Title: Aedes aegypti 5569430, Amidohydrolase-related domain-containing protein [A0A6I8TEG1]

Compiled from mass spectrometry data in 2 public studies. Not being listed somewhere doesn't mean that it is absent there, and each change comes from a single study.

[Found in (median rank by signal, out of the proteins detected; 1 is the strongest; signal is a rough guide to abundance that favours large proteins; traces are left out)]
  larva	rank 440 of 860 (1 study)
  testis (Aedes aegypti with Wolbachia pipientis)	rank 1100 of 2400 (1 study)

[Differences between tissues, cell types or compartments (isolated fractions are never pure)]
  Aedes aegypti | early embryo vs testis | quantified only in testis (n=3)